# GALNT11 (Polypeptide N-acetylgalactosaminyltransferase) in Gallus gallus [E1BYU3]

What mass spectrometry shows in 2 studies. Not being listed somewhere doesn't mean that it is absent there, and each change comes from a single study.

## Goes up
• chondrogenic micromass cultures from chicken embryonic limb bud chondroprogenitor cells | day 15 vs day 1 of chondrogenic culture | 3-fold (n=3)
• chondrogenic micromass cultures from chicken embryonic limb bud chondroprogenitor cells | day 6 vs day 1 of chondrogenic culture | 2.9-fold (n=3)

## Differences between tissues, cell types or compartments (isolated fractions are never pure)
• Gallus gallus embryo cells | migrasomes (collagen) vs cell body | 3.4-fold higher (n=3)
• Gallus gallus embryo cells | migrasomes (trypsin) vs cell body | 2.6-fold higher (n=2)